== Alpha-1,3-mannosyl-glycoprotein 4-beta-N-acetylglucosaminyltransferase A (MGAT4A), Sus scrofa ==

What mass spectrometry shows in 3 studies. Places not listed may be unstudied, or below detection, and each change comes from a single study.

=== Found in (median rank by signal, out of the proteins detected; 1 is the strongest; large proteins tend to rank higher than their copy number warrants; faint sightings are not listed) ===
- anterior pituitary cells: #2700 of 6400 (1 study)
- duodenum: #2000 of 3500 (1 study)

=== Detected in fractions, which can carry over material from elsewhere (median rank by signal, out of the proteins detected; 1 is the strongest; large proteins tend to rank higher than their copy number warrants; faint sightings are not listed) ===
- gastric parietal cells, stimulation-associated vesicles: #600 of 2400 (1 study)